# Proteome of gh3-15 mutant tomato (Micro-Tom) stamens from 10 mm buds under normal growth conditions [1-414 of 2073]

Stamens were collected from 10 mm floral buds of tomato cv. Micro-Tom plants carrying the gh3-15 mutant allele, grown without heat stress. GH3 enzymes are IAA amido synthetases that attach amino acids to the plant hormone auxin, inactivating it, so loss of a GH3 gene can raise local auxin levels. Anther development at this stage is sensitive to both auxin and high temperature, which is the study's motivation.

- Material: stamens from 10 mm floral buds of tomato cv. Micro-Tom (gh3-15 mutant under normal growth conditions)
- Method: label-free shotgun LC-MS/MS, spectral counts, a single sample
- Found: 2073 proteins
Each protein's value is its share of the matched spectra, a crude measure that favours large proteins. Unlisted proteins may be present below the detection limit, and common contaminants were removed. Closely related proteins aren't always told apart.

1. TD2, Threonine dehydratase 2 biosynthetic, chloroplastic  1.2%
2. ER69, 5-methyltetrahydropteroyltriglutamate--homocysteine S-methyltransferase  0.51%
3. LAPA1, Leucine aminopeptidase A1, chloroplastic  0.42%
4. Hsp90-1, Molecular chaperone Hsp90-1  0.4%
5. LOC101254281, glutamate synthase (NADH)  0.36%
6. A0A3Q7HGJ9, Phosphoglycerate kinase  0.35%
7. LOC101247151, Uncharacterized protein  0.35%
8. LOC101254320, Elongation factor 2  0.34%
9. A0A3Q7IBX1, Phosphoenolpyruvate carboxylase  0.33%
10. PGH1, Enolase  0.33%
11. A0A3Q7HQM5, catechol oxidase  0.32%
12. LOC101264167, ATP synthase subunit beta  0.31%
13. LOC101254008, Aconitate hydratase  0.28%
14. SAM2, S-adenosylmethionine synthase 2  0.28%
15. Q84XW6, V-type proton ATPase catalytic subunit A  0.27%
16. LOC101266129, Cell division cycle protein 48 homolog  0.25%
17. P17786, Elongation factor 1-alpha  0.25%
18. LOC101249641, Glyceraldehyde-3-phosphate dehydrogenase  0.25%
19. atp1, ATP synthase subunit alpha  0.25%
20. A0A3Q7FTM5, Uncharacterized protein  0.24%
21. LOC101265819, Endoplasmin homolog  0.24%
22. A0A3Q7GKC8, UTP--glucose-1-phosphate uridylyltransferase  0.24%
23. LOC101259420, Adenosylhomocysteinase  0.24%
24. NAOD, Acetylornithine deacetylase  0.23%
25. LOC101250125, Clathrin heavy chain  0.23%
26. rbcL, Ribulose bisphosphate carboxylase large chain  0.23%
27. A0A3Q7IMP2, Beta-fructofuranosidase  0.22%
28. P49118, Luminal-binding protein  0.22%
29. atpB, ATP synthase subunit beta, chloroplastic  0.21%
30. FBA7, Fructose-bisphosphate aldolase  0.21%
31. A0A3Q7JCG7, phosphoenolpyruvate carboxykinase (ATP)  0.21%
32. LOC101256090, Serine hydroxymethyltransferase  0.21%
33. LOC101267885, phosphoglucomutase (alpha-D-glucose-1,6-bisphosphate-dependent)  0.21%
34. GAPC2, Glyceraldehyde-3-phosphate dehydrogenase  0.2%
35. CD4B, ATP-dependent Clp protease ATP-binding subunit ClpA homolog CD4B, chloroplastic  0.2%
36. LOC101248497, phosphoglycerate mutase (2,3-diphosphoglycerate-independent)  0.2%
37. A0A3Q7EN15, Lipoxygenase  0.2%
38. LOC101253952, Tubulin beta chain  0.2%
39. LOC101263001, 6-phosphogluconate dehydrogenase, decarboxylating  0.19%
40. A0A3Q7ENN1, Calreticulin  0.19%
41. LOC101267273, Heat shock 70 kDa protein, mitochondrial  0.19%
42. FRK2, Fructokinase-2  0.19%
43. LOC101255258, Methylenetetrahydrofolate reductase  0.19%
44. LOC101265735, transketolase  0.19%
45. LOC101251283, Coatomer subunit alpha  0.19%
46. LOC101263320, Chaperonin CPN60-2, mitochondrial  0.19%
47. A0A3Q7H0A9, Cupin type-1 domain-containing protein  0.18%
48. fdh, Formate dehydrogenase, mitochondrial  0.18%
49. LOC101261091, Fructokinase-2  0.18%
50. ChrC, Plastid lipid associated protein CHRC  0.18%
51. LOC101244494, RNA helicase  0.18%
52. LOC101254013, Tubulin alpha chain  0.18%
53. LOC101244293, Delta-1-pyrroline-5-carboxylate synthase  0.18%
54. A0A3Q7EQ38, phosphoribosylamine--glycine ligase  0.18%
55. LOC101244132, Vacuolar proton pump subunit B  0.17%
56. A0A3Q7I7B3, Malate dehydrogenase  0.17%
57. P49037, Sucrose synthase  0.17%
58. A0A3Q7EUR6, Protein kinase domain-containing protein  0.17%
59. ADH12A1, Aldehyde dehydrogenase domain-containing protein  0.17%
60. LOC101253117, RuBisCO large subunit-binding protein subunit beta, chloroplastic  0.17%
61. LOC101249193, Malic enzyme  0.17%
62. LOC101268602, Isocitrate dehydrogenase  0.17%
63. LOC101261030, Glutamine synthetase  0.17%
64. LOC101262892, Uncharacterized protein  0.16%
65. CAT1, Catalase isozyme 1  0.16%
66. LOC101264181, Cupin type-1 domain-containing protein  0.16%
67. LOC101266598, RuBisCO large subunit-binding protein subunit alpha, chloroplastic  0.16%
68. A0A3Q7IN91, Adenosine kinase  0.16%
69. LOC101248531, Coatomer subunit beta  0.16%
70. A0A3Q7GX88, Protein disulfide-isomerase  0.16%
71. A0A3Q7IYZ1, Actin  0.16%
72. RPL3, Ribosomal protein L3  0.16%
73. LOC101263481, NADH dehydrogenase [ubiquinone] iron-sulfur protein 1, mitochondrial  0.16%
74. LOC101243929, ADP/ATP translocase  0.16%
75. A0A3Q7H3B4, Xylose isomerase  0.16%
76. LOC101268512, Elongation factor Tu  0.15%
77. 16DOX, 2-oxoglutarate-dependent dioxygenase 2  0.15%
78. LOC101245012, S-adenosylmethionine synthase  0.15%
79. LOC101254866, Uncharacterized protein  0.15%
80. LOC101248107, Uncharacterized protein  0.15%
81. LOC101244498, Acetyltransferase component of pyruvate dehydrogenase complex  0.15%
82. ppc2, Phosphoenolpyruvate carboxylase  0.15%
83. LOC101263958, UDP-glucose 6-dehydrogenase  0.15%
84. A0A3Q7IMU3, Large ribosomal subunit protein uL4 C-terminal domain-containing protein  0.15%
85. A0A3Q7GMW1, Uncharacterized protein  0.15%
86. A0A3Q7JBH3, 14-3-3 domain-containing protein  0.15%
87. A0A3Q7I392, acetyl-CoA C-acyltransferase  0.14%
88. LOC101254039, methionine S-methyltransferase  0.14%
89. LOC101257785, Cysteine protease  0.14%
90. LOC101261642, Aspartate aminotransferase  0.14%
91. LOC101246428, T-complex protein 1 subunit gamma  0.14%
92. A0A3Q7HW79, Peptidase M1 alanyl aminopeptidase C-terminal domain-containing protein  0.14%
93. AGO4A, AGO4A  0.14%
94. LOC101256641, Succinate dehydrogenase [ubiquinone] flavoprotein subunit, mitochondrial  0.14%
95. PHO1a, Alpha-1,4 glucan phosphorylase  0.14%
96. LOC101248455, Aconitate hydratase  0.14%
97. mMDH1, Malate dehydrogenase  0.13%
98. A0A3Q7IL38, Eukaryotic translation initiation factor 3 subunit L  0.13%
99. LOC101267503, ATP citrate synthase  0.13%
100. LOC101261596, Polyadenylate-binding protein  0.13%
101. A0A3Q7HTM2, Uncharacterized protein  0.13%
102. A0A3Q7HIP9, Protein disulfide-isomerase  0.13%
103. A0A3Q7GY85, alanine transaminase  0.13%
104. LapN, Neutral leucine aminopeptidase, chloroplastic  0.12%
105. LOC101255548, Eukaryotic translation initiation factor 3 subunit M  0.12%
106. LOC101258422, Phosphorus transporter  0.12%
107. LOC101265903, Uncharacterized protein  0.12%
108. A0A3Q7FVP3, ATP synthase subunit beta  0.12%
109. A0A3Q7IB19, Glyceraldehyde-3-phosphate dehydrogenase, cytosolic  0.12%
110. LOC101260332, Triosephosphate isomerase, cytosolic  0.12%
111. LOC101256513, acetyl-CoA carboxytransferase  0.12%
112. LOC101251661, V-type proton ATPase subunit C  0.12%
113. GDI1, Guanosine nucleotide diphosphate dissociation inhibitor  0.12%
114. PFP-BETA, Pyrophosphate--fructose 6-phosphate 1-phosphotransferase subunit beta  0.12%
115. LOC101246121, T-complex protein 1 subunit delta  0.12%
116. LOC101246811, Pyrophosphate--fructose 6-phosphate 1-phosphotransferase subunit alpha  0.12%
117. A0A3Q7FP33, Uncharacterized protein  0.12%
118. A0A3Q7GGP4, mitochondrial processing peptidase  0.12%
119. A0A3Q7JDN9, Uncharacterized protein  0.12%
120. Acx1A, Acyl-coenzyme A oxidase  0.12%
121. LOC101260070, Glycine cleavage system P protein  0.12%
122. LOC101260692, leucine--tRNA ligase  0.12%
123. Q84LB6, Succinate--CoA ligase [ADP-forming] subunit beta, mitochondrial  0.12%
124. LOC101264818, Serine hydroxymethyltransferase  0.12%
125. LOC101261454, Uncharacterized protein  0.12%
126. LOC101260518, Small ribosomal subunit protein eS1  0.12%
127. LOC101253520, E1 ubiquitin-activating enzyme  0.12%
128. A0A3Q7G7S9, Glucose-6-phosphate isomerase  0.12%
129. A0A3Q7IMV7, Pyruvate kinase  0.12%
130. A0A3Q7JQE3, Translation elongation factor EF1B beta/delta subunit guanine nucleotide exchange domain-containing protein  0.12%
131. LOC101267059, Eukaryotic translation initiation factor 3 subunit B  0.12%
132. LOC101248935, UTP--glucose-1-phosphate uridylyltransferase  0.12%
133. LOC543515, Fibronectin type III-like domain-containing protein  0.12%
134. LOC101245387, STI1 domain-containing protein  0.11%
135. LOC101248453, ATP synthase subunit d, mitochondrial  0.11%
136. LOC101265671, Pyruvate kinase  0.11%
137. LOC101249011, Citrate synthase  0.11%
138. LOC101250561, Acyl-[acyl-carrier-protein] desaturase  0.11%
139. A0A3Q7ES85, biotin carboxylase  0.11%
140. LOC101259749, 2-oxoglutarate dehydrogenase, mitochondrial  0.11%
141. atpA, ATP synthase subunit alpha, chloroplastic  0.11%
142. LOC544237, Dihydrolipoyl dehydrogenase  0.11%
143. A0A3Q7HCS1, NADH:ubiquinone reductase (non-electrogenic)  0.11%
144. LOC101262000, ATP synthase 24 kDa subunit, mitochondrial  0.11%
145. APX1, Cytosolic ascorbate peroxidase 1  0.11%
146. LOC101244392, Enoyl reductase (ER) domain-containing protein  0.11%
147. cMDH, Malate dehydrogenase  0.11%
148. CYP, Peptidyl-prolyl cis-trans isomerase  0.11%
149. LOC101248061, Cytochrome c domain-containing protein  0.11%
150. LOC101248251, Small ribosomal subunit protein uS7 domain-containing protein  0.11%
151. LOC101258363, Small ribosomal subunit protein uS5  0.11%
152. A0A3Q7IBT3, UDP-glucose 4,6-dehydratase  0.11%
153. A0A3Q7I8V2, 26S proteasome non-ATPase regulatory subunit 2 homolog  0.11%
154. LOC101244808, ATP synthase subunit O, mitochondrial  0.11%
155. LOC101263507, UDP-glucuronate decarboxylase  0.11%
156. HSC80, Heat shock cognate protein 80  0.11%
157. Q08304, Polyphenol oxidase B, chloroplastic  0.11%
158. Asr4, ASR4  0.11%
159. ArcA2, Guanine nucleotide-binding protein subunit beta-like protein  0.11%
160. A0A3Q7GV73, Ribosomal protein eL8/eL30/eS12/Gadd45 domain-containing protein  0.11%
161. P05119, Wound-induced proteinase inhibitor 2  0.11%
162. LeCNX61.0, Calnexin-like protein  0.11%
163. LHA4, Plasma membrane ATPase  0.11%
164. LOC101254150, oligopeptidase A  0.11%
165. LOC101260450, Beta-galactosidase  0.11%
166. LOC101256971, Alpha-glucosidase  0.11%
167. LOC101252256, Uncharacterized protein  0.11%
168. LOC101247034, T-complex protein 1 subunit eta  0.1%
169. Q9AXH3, phosphoethanolamine N-methyltransferase  0.1%
170. LOC101257282, KH type-2 domain-containing protein  0.1%
171. GDH1, Glutamate dehydrogenase  0.1%
172. LOC101244123, protein disulfide-isomerase  0.1%
173. LOC101248858, Ubiquitin-like domain-containing protein  0.1%
174. A0A3Q7I748, Uncharacterized protein  0.1%
175. A0A3Q7HC76, Ketol-acid reductoisomerase, chloroplastic  0.1%
176. ADH2B7d, Aldehyde dehydrogenase family 2 member B7d  0.1%
177. LOC101264401, Histone H4  0.1%
178. LOC101264394, Voltage-dependent anion-selective channel protein  0.1%
179. A0A3Q7ILY0, Fructose-bisphosphate aldolase  0.1%
180. AFRR, Monodehydroascorbate reductase  0.1%
181. LOC101261844, 60S ribosomal protein L7  0.1%
182. DHAR1, Dehydroascorbate reductase  0.098%
183. LOC101265176, V-type proton ATPase subunit a  0.098%
184. FBA3, Fructose-bisphosphate aldolase  0.098%
185. LOC101244012, Aspartate aminotransferase  0.098%
186. LOC101250927, Chaperonin CPN60-2, mitochondrial  0.098%
187. GAME1, Glycosyltransferase  0.098%
188. LOC543639, Pyruvate dehydrogenase E1 component subunit alpha  0.098%
189. A0A3Q7IRF5, Starch synthase, chloroplastic/amyloplastic  0.098%
190. LOC101249137, Aminomethyltransferase  0.098%
191. A0A3Q7I9A3, acetyl-CoA C-acyltransferase  0.094%
192. LOC101252946, Large ribosomal subunit protein uL6 N-terminal domain-containing protein  0.094%
193. A0A3Q7I756, Acetyl-CoA C-acetyltransferase  0.094%
194. psbB, Photosystem II CP47 reaction center protein  0.094%
195. LOC101258840, 40S ribosomal protein S6  0.094%
196. LOC101257857, Dihydrolipoamide acetyltransferase component of pyruvate dehydrogenase complex  0.094%
197. RBP1, Glycine-rich RNA-binding protein  0.094%
198. Q8RVV4, Viroid RNA-binding protein  0.094%
199. LOC543968, Glucose-1-phosphate adenylyltransferase  0.094%
200. LOC101252603, NADP-dependent oxidoreductase domain-containing protein  0.094%
201. A0A3Q7GM08, aldehyde dehydrogenase (NAD(+))  0.094%
202. OEE 1, Oxygen-evolving enhancer protein 1, chloroplastic  0.094%
203. LOC101254814, Histidine kinase/HSP90-like ATPase domain-containing protein  0.094%
204. A0A3Q7F1W7, 40S ribosomal protein S4  0.094%
205. A0A3Q7JJG3, EH domain-containing protein 1-like  0.094%
206. LOC101258673, Aspartic proteinase  0.094%
207. LOC101246028, glutamate synthase (ferredoxin)  0.089%
208. A0A3Q7IRF9, Enoyl reductase (ER) domain-containing protein  0.089%
209. LOC101253854, isoleucine--tRNA ligase  0.089%
210. sir, assimilatory sulfite reductase (ferredoxin)  0.089%
211. A0A3Q7HZM0, PX domain-containing protein  0.089%
212. LOC101251942, UDP-arabinopyranose mutase  0.089%
213. A0A3Q7FAU0, Peptidase M16 N-terminal domain-containing protein  0.089%
214. A0A3Q7H1L7, adenine phosphoribosyltransferase  0.089%
215. LOC101249784, 40S ribosomal protein S15  0.089%
216. LOC101246338, TOG domain-containing protein  0.089%
217. AN34, Annexin  0.089%
218. A0A3Q7HJU0, Pectin acetylesterase  0.089%
219. LOC101262450, TOG domain-containing protein  0.089%
220. LOC101259139, glycerol kinase  0.089%
221. Q9M4X2, Putative cytochrome P450  0.089%
222. A0A3Q7FAZ1, Vesicle-fusing ATPase  0.089%
223. A0A3Q7ENY7, dihydrolipoyl dehydrogenase  0.089%
224. A0A3Q7GYB4, Tr-type G domain-containing protein  0.089%
225. LOC101256355, Pyruvate dehydrogenase E1 component subunit alpha  0.089%
226. TPx1, Glutaredoxin-dependent peroxiredoxin  0.089%
227. LOC101247318, ADP-ribosylation factor  0.089%
228. LOC101263236, Pyruvate kinase  0.089%
229. A0A3Q7HCG1, Glycosyltransferase N-terminal domain-containing protein  0.089%
230. A0A3Q7H1L0, peptidylprolyl isomerase  0.089%
231. LOC101256510, Beta-glucosidase  0.089%
232. LOC101258105, Polyadenylate-binding protein  0.089%
233. A0A3Q7HZS6, Eukaryotic translation initiation factor 3 subunit A  0.089%
234. LOC101257430, glycine--tRNA ligase  0.089%
235. GME2, GDP-mannose 3',5'-epimerase  0.089%
236. A0A3Q7F894, AAA+ ATPase domain-containing protein  0.085%
237. AN35, Annexin  0.085%
238. LOC101257236, P-type Ca(2+) transporter  0.085%
239. Q9AXQ5, Eukaryotic translation initiation factor 5A-2  0.085%
240. LOC101259570, Large ribosomal subunit protein uL4 C-terminal domain-containing protein  0.085%
241. LOC101267244, Phosphatase PP2A regulatory subunit A/Splicing factor 3B subunit 1-like HEAT repeat domain-containing protein  0.085%
242. LOC101252011, Beta-adaptin-like protein  0.085%
243. LOC101247383, T-complex protein 1 subunit zeta  0.085%
244. LOC101262823, Large ribosomal subunit protein uL18 C-terminal eukaryotes domain-containing protein  0.085%
245. A0A3Q7GV49, Protein kinase domain-containing protein  0.085%
246. A0A3Q7GH43, malate dehydrogenase  0.085%
247. ASR1, Abscisic stress-ripening protein 1  0.085%
248. LOC101253452, Uncharacterized protein  0.085%
249. A0A3Q7FW21, Uncharacterized protein  0.085%
250. LOC101251925, Phragmoplastin  0.085%
251. LOC101251592, Large ribosomal subunit protein uL6 alpha-beta domain-containing protein  0.085%
252. TFT6, 14-3-3 protein 6  0.085%
253. FPS1, Farnesyl pyrophosphate synthase  0.085%
254. LOC101251208, Methyltransferase  0.085%
255. LOC101251304, Subtilisin-like protease  0.085%
256. A0A3Q7GVY6, AAA+ ATPase domain-containing protein  0.085%
257. LOC101267060, T-complex protein 1 subunit alpha  0.085%
258. LOC101265242, RuBisCO large subunit-binding protein subunit alpha, chloroplastic  0.085%
259. AMADH2, Aminoaldehyde dehydrogenase 2  0.085%
260. SAM3, S-adenosylmethionine synthase 3  0.085%
261. CaM1, Calmodulin 1  0.085%
262. LOC101263520, 60S ribosomal protein L23  0.085%
263. A0A3Q7HIL7, Calponin-homology (CH) domain-containing protein  0.08%
264. gts1, Glutamine synthetase  0.08%
265. ACI36, Oxoglutarate/malate translocator  0.08%
266. LOC101261460, ATP citrate synthase  0.08%
267. LOC101267959, 3-oxoacyl-[acyl-carrier-protein] synthase I, chloroplastic  0.08%
268. LeGAD2, Glutamate decarboxylase  0.08%
269. LOC101251777, T-complex protein 1 subunit epsilon  0.08%
270. LOC101252237, Enoyl-[acyl-carrier-protein] reductase  0.08%
271. LOC101260856, Uncharacterized protein  0.08%
272. A0A3Q7H7R1, Nascent polypeptide-associated complex subunit beta  0.08%
273. A0A3Q7GZT8, Transmembrane 9 superfamily member  0.08%
274. A0A3Q7IKX3, asparagine--tRNA ligase  0.08%
275. LOC104649397, Methyltransferase  0.08%
276. LOC101247033, Calnexin homolog  0.08%
277. LOC101256399, Proton pump-interactor 1  0.08%
278. GH3-15, Indole-3-acetic acid-amido synthetase GH3.6  0.08%
279. Hxk2, Phosphotransferase  0.08%
280. A0A3Q7FB67, Uncharacterized protein  0.08%
281. LOC101267617, AAA+ ATPase domain-containing protein  0.08%
282. LOC101266277, Obg-like ATPase 1  0.08%
283. LOC101265541, Methyltransferase  0.08%
284. LOC101268050, NADH dehydrogenase [ubiquinone] flavoprotein 1, mitochondrial  0.08%
285. A0A3Q7FRU0, ATP synthase subunit gamma, mitochondrial  0.08%
286. A0A3Q7FB69, Subtilisin-like protease SBT1.7  0.08%
287. LOC101250430, Aminopeptidase  0.08%
288. A0A3Q7FSK2, L-threonate dehydrogenase  0.08%
289. LOC101259383, HP domain-containing protein  0.08%
290. LOC101245649, AAA+ ATPase domain-containing protein  0.08%
291. LOC101257482, Cupin type-1 domain-containing protein  0.076%
292. LOC101262749, CCT-theta  0.076%
293. LOC101256514, NADP-dependent oxidoreductase domain-containing protein  0.076%
294. LOC101249777, Ribulose bisphosphate carboxylase/oxygenase activase, chloroplastic  0.076%
295. A0A3Q7H112, ERBB-3 BINDING PROTEIN 1  0.076%
296. RBCS3, Ribulose bisphosphate carboxylase small subunit, chloroplastic 3  0.076%
297. LOC101265278, fumarate hydratase  0.076%
298. LOC101261284, Ferredoxin--NADP reductase, chloroplastic  0.076%
299. A0A3Q7IB34, Band 7 domain-containing protein  0.076%
300. LOC101268633, 40S ribosomal protein S18  0.076%
301. ADH3, S-(hydroxymethyl)glutathione dehydrogenase  0.076%
302. LOC101255921, Hyaluronan/mRNA-binding protein domain-containing protein  0.076%
303. A0A3Q7ESN3, Peptidase M16C associated domain-containing protein  0.076%
304. LOC101264261, Plant heme peroxidase family profile domain-containing protein  0.076%
305. LOC101254460, Band 7 domain-containing protein  0.076%
306. A0A3Q7J5N2, Glucose-6-phosphate isomerase  0.076%
307. A0A3Q7HJ62, Water stress and hypersensitive response domain-containing protein  0.076%
308. LOC101243656, Phenylalanine ammonia-lyase  0.076%
309. LOC101266713, Glyceraldehyde-3-phosphate dehydrogenase  0.076%
310. F3H, Flavanone 3-dioxygenase  0.076%
311. LOC101244620, Heat shock 70 kDa protein, mitochondrial  0.076%
312. LOC101257398, 14-3-3 domain-containing protein  0.076%
313. A0A3Q7HX94, Uncharacterized protein  0.076%
314. LOC101260540, Cupin type-1 domain-containing protein  0.076%
315. A0A3Q7HI94, Nucleoside diphosphate kinase  0.076%
316. ACT, Actin-7  0.076%
317. LOC101266279, Inosine-5'-monophosphate dehydrogenase  0.076%
318. A0A3Q7J4F0, Adenosylhomocysteinase  0.076%
319. LOC101247915, 6-phosphogluconate dehydrogenase, decarboxylating  0.076%
320. A0A3Q7H0Y2, Plasma membrane ATPase  0.076%
321. A0A3Q7ENG6, Uncharacterized protein  0.076%
322. A0A3Q7I1F3, methionine--tRNA ligase  0.076%
323. accD, Acetyl-coenzyme A carboxylase carboxyl transferase subunit beta, chloroplastic  0.076%
324. LOC101256548, dynamin GTPase  0.076%
325. ASS, argininosuccinate synthase  0.071%
326. LOC101245462, E1 ubiquitin-activating enzyme  0.071%
327. A0A3Q7GWS4, 60S ribosomal protein L18a  0.071%
328. A0A3Q7HUN1, PCI domain-containing protein  0.071%
329. AAT2, Alcohol acyl transferase  0.071%
330. A0A3Q7FEB3, Small ribosomal subunit protein uS2  0.071%
331. GP2, Polygalacturonase non-catalytic subunit AroGP2  0.071%
332. LOC101257782, pyridoxal 5'-phosphate synthase (glutamine hydrolyzing)  0.071%
333. LOC101261090, Pyrroline-5-carboxylate reductase  0.071%
334. A0A3Q7F688, Phosphoserine aminotransferase  0.071%
335. LOC101261051, Guanosine nucleotide diphosphate dissociation inhibitor  0.071%
336. A0A3Q7F9C1, Methyltransferase PMT27  0.071%
337. LOC101265205, MI domain-containing protein  0.071%
338. LOC101266918, D-3-phosphoglycerate dehydrogenase  0.071%
339. LOC101253839, Eukaryotic translation initiation factor 3 subunit C  0.071%
340. A0A3Q7EQ66, UDP-glucose:glycoprotein glucosyltransferase  0.071%
341. RPT4a, 26S proteasomal subunit RPT4a  0.071%
342. LOC544050, ADP/ATP translocase  0.071%
343. LOC101245463, Myosin XI  0.071%
344. LOC101257034, Proteasome subunit alpha type  0.071%
345. LOC101257033, Dihydrolipoamide acetyltransferase component of pyruvate dehydrogenase complex  0.071%
346. ACAT1, Acetyl-CoA C-acetyltranferase 1  0.071%
347. LOC544152, Phospho-2-dehydro-3-deoxyheptonate aldolase  0.071%
348. PLDa1, Phospholipase D  0.071%
349. LOC100736507, Succinate dehydrogenase [ubiquinone] iron-sulfur subunit, mitochondrial  0.071%
350. LOC101266731, Pyruvate dehydrogenase E1 component subunit beta  0.071%
351. A0A3Q7EUH6, SKP1-like protein  0.071%
352. TFT12, 14-3-3 protein 12  0.071%
353. TFT3, 14-3-3 protein 3  0.071%
354. GAME4, GLYCOALKALOID METABOLISM 4  0.071%
355. LOC101246378, Ureidoglycolate hydrolase  0.071%
356. A0A3Q7HZF2, Uncharacterized protein  0.071%
357. LOC101250010, Pyruvate kinase  0.071%
358. LOC101257148, glucan endo-1,3-beta-D-glucosidase  0.071%
359. A0A3Q7EIR1, Clustered mitochondria protein homolog  0.071%
360. LOC101252192, Aminotransferase class I/classII large domain-containing protein  0.071%
361. LOC101262929, Large ribosomal subunit protein eL14 domain-containing protein  0.071%
362. LOC104644379, Glutaredoxin-dependent peroxiredoxin  0.071%
363. CysEP, KDEL-tailed cysteine endopeptidase  0.071%
364. LOC101245055, SAP domain-containing protein  0.071%
365. A0A3Q7H3D4, Carbamoyl phosphate synthase arginine-specific large chain, chloroplastic  0.071%
366. A0A3Q7IDX8, transketolase  0.067%
367. LOC101264821, Fructose-bisphosphate aldolase  0.067%
368. LOC101255143, STI1/HOP DP domain-containing protein  0.067%
369. A0A3Q7FL82, BAG domain-containing protein  0.067%
370. A0A3Q7FVV5, GDSL esterase/lipase APG  0.067%
371. LOC101262269, NADH-cytochrome b5 reductase  0.067%
372. HPL, Fatty acid hydroperoxide lyase, chloroplastic  0.067%
373. LOC101246658, 60S ribosomal protein L23A  0.067%
374. LOC101257063, Uncharacterized protein  0.067%
375. LOC101261521, 60S acidic ribosomal protein P0  0.067%
376. LOC101245205, Small ribosomal subunit protein uS10 domain-containing protein  0.067%
377. LOC101266108, RNA helicase  0.067%
378. yfe37, Putative alcohol dehydrogenase  0.067%
379. A0A3Q7G0X6, sulfate adenylyltransferase  0.067%
380. LOC101262068, 40S ribosomal protein S17  0.067%
381. LOC101252744, FAD-binding PCMH-type domain-containing protein  0.067%
382. PAT, Bifunctional aspartate aminotransferase and glutamate/aspartate-prephenate aminotransferase  0.067%
383. PAR2, Dihydroflavonol 4-reductase  0.067%
384. LOC101245975, ACB domain-containing protein  0.067%
385. LOC101260902, Citrate synthase  0.067%
386. LOC101264386, V-type proton ATPase subunit  0.067%
387. LOC104644304, Cupin type-1 domain-containing protein  0.067%
388. LOC101259725, Serine hydroxymethyltransferase  0.067%
389. LOC101259540, Phosphatase PP2A regulatory subunit A/Splicing factor 3B subunit 1-like HEAT repeat domain-containing protein  0.067%
390. A0A3Q7FN98, Alanine--tRNA ligase  0.067%
391. LOC101251054, Lactoylglutathione lyase  0.067%
392. LOC101260238, proline--tRNA ligase  0.067%
393. LOC101249583, Methanethiol oxidase  0.067%
394. LOC101256605, WIT1/2 N-terminal helical bundle domain-containing protein  0.067%
395. LOC101268090, HP domain-containing protein  0.067%
396. A0A3Q7J9P5, Coatomer subunit beta'  0.067%
397. AGO1-2, Argonaute1-2  0.067%
398. A0A3Q7G8S3, Dihydroflavonol 4-reductase  0.067%
399. A0A3Q7GW39, Importin N-terminal domain-containing protein  0.067%
400. A0A3Q7GX85, Plant heme peroxidase family profile domain-containing protein  0.067%
401. LOC101256162, SEC7 domain-containing protein  0.067%
402. LeSSADH, Succinate-semialdehyde dehydrogenase  0.067%
403. TAL, Transaldolase  0.067%
404. GWD, alpha-glucan, water dikinase  0.062%
405. LOC101261856, 26S proteasome non-ATPase regulatory subunit 1 homolog  0.062%
406. PURA, Adenylosuccinate synthetase, chloroplastic  0.062%
407. LOC101245288, NAD-dependent epimerase/dehydratase domain-containing protein  0.062%
408. A0A3Q7HVI2, Lysine--tRNA ligase  0.062%
409. LOC101260057, Uncharacterized protein  0.062%
410. LOC101258506, Aspartic proteinase  0.062%
411. A0A3Q7ELT8, Peptidase A1 domain-containing protein  0.062%
412. LOC101257502, Importin subunit alpha  0.062%
413. A0A3Q7F9Q3, Cullin-associated NEDD8-dissociated protein 1  0.062%
414. A0A3Q7EUX7, DHFR domain-containing protein  0.062%

Threonine dehydratase 2 and leucine aminopeptidase A1, two defence-related proteins known to accumulate strongly in tomato floral organs, rank first and third. The methionine and S-adenosylmethionine cycle is well represented: methionine synthase, S-adenosylmethionine synthase 2 and adenosylhomocysteinase sit near the top alongside glycolytic enzymes and chaperones. Plastid lipid-associated protein CHRC, a chromoplast carotenoid-storage protein typical of yellow floral tissues, is also among the more abundant rows. Values are each protein's share of the sample's total spectral counts, not absolute amounts.